**Adprhl1 (Inactive ADP-ribosyltransferase ARH2) in Rattus norvegicus [Q5XIB3]**

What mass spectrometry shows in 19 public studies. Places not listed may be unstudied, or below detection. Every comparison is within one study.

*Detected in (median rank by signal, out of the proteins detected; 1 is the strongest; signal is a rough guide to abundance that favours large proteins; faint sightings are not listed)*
  heart	#490 of 4300 (8 studies, middle half 380 to 1000)
  heart left ventricle	#540 of 3400 (3 studies, 400 to 1600)
  atrial cardiomyocytes	#620 of 4400 (1 study)
  right ventricle	#370 of 1000 (1 study)
  heart ventricle	#830 of 2100 (1 study)
  cardiomyocytes	#1700 of 4700 (2 studies, 1700 to 1800)
  skeletal muscle	#1200 of 1700 (1 study)
  primitive heart tube	#3500 of 7100 (1 study)
  cerebellum molecular layer	#3500 of 5100 (1 study)

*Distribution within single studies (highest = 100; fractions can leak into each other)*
  heart 100, skeletal muscle 17

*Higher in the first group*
  Rbm20 knockout vs wild type, in ventricular heart tissue of 3-week-old rats: 1.9-fold (n=8)

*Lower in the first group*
  Tbx18 transduction vs GFP transduction, in neonatal rat ventricular myocytes in culture: 1.4-fold (n=5)

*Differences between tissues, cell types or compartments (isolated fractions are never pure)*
  skeletal muscle vs heart, in Rattus norvegicus: 4.9-fold lower (n=8, technical repeats)